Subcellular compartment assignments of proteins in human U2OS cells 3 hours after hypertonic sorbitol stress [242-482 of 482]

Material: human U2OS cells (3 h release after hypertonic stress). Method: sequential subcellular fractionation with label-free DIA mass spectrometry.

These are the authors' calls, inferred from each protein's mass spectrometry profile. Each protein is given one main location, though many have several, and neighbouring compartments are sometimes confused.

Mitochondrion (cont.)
OXCT1
PCK2
PDHX
PDP1
PITRM1
PMPCA
PMPCB
POLRMT
PPIF
PYCR1
RARS2
SDHA
SLC25A1
SLC25A24
SUCLG1
TIMM10
TIMM13
TIMM17B
TIMM44
TIMM50
TIMM8B
TOMM40
TOMM70
TSFM
TUFM
UQCRC1
UQCRC2

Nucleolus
DDX21
DDX50
LYAR
NAT10
NOC2L
NOL11
NOP56
NVL
POLR1B
PSPC1
RRP9
SIN3A
TOP1
UTP14A

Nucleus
BRD3
BTAF1
CDKN2AIP
CHAF1A
DDX24
DNTTIP2
FOXK1
GATAD2A
GTF2F1
GTF2F2
H1-0
H1-10
H1-5
H4C1
HP1BP3
IMP3
KDM1A
KDM3B
KIF22
KIF4A
LEMD3
LMNA
LMNB1
LMNB2
MSH3
MTA2
NBN
NCAPD3
NOP10
NUP155
NUP93
ORC2
PDS5A
PDS5B
POLR2A
PSIP1
RAD21
RFC2
RFC3
RFC4
RFC5
SMARCA5
SMARCC1
SMC6
SNU13
SNW1
TCEA1
TERF2
THOC1
THOC2
TOP2A
XRCC1

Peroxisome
ACAA1
ACOT8
ACOX1
ACOX3
AGPS
DECR2
EHHADH
FAR1
HSD17B4
LONP2
PEX11B
PEX14
PXMP2
SLC25A17

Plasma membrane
ADAM17
ATP1A1
ATP1B1
ATP2B1
BCAM
CD151
CDH2
CNP
CPD
CTNNB1
FLOT1
GNAI3
ITGA2
ITGA5
ITGA6
ITGB1
L1CAM
LNPEP
MRC2
MYADM
NECTIN2
NEGR1
NPTN
PKP4
PLP2
PLXNA1
PLXNB2
PTPRK
RALB
RHOG
SLC2A1
SLC7A1
SLC7A5
SNAP23
STOM
STX4
SYNGR2	UniProt gives cytoplasmic vesicle membrane and cytoplasmic vesicle
UTRN

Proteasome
PSMA1
PSMA2
PSMA4
PSMA5
PSMA6
PSMA7
PSMB1
PSMB2
PSMB3
PSMB4
PSMB6
PSMB7
PSMB8
PSMC1
PSMC2
PSMC4
PSMD1
PSMD10
PSMD11
PSMD12
PSMD13
PSMD14
PSMD2
PSMD3
PSMD4
PSMD6
PSMD7
PSMD8
PSME1
PSME2
PSME3

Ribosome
RPL10
RPL10A
RPL12
RPL13
RPL13A
RPL14
RPL15
RPL18
RPL18A
RPL19
RPL21
RPL23
RPL23A
RPL24
RPL27
RPL27A
RPL28
RPL29
RPL3
RPL30
RPL31
RPL32
RPL34
RPL35
RPL35A
RPL36
RPL37A
RPL38
RPL4
RPL5
RPL6
RPL7
RPL7A
RPL8
RPL9
RPLP0
RPLP1
RPLP2
RPS11
RPS12
RPS13
RPS14
RPS15
RPS15A
RPS16
RPS18
RPS19
RPS2
RPS20
RPS21
RPS23
RPS25
RPS26
RPS27
RPS28
RPS29
RPS3
RPS3A
RPS4X
RPS5
RPS6
RPS7
RPS8
RPS9
RPSA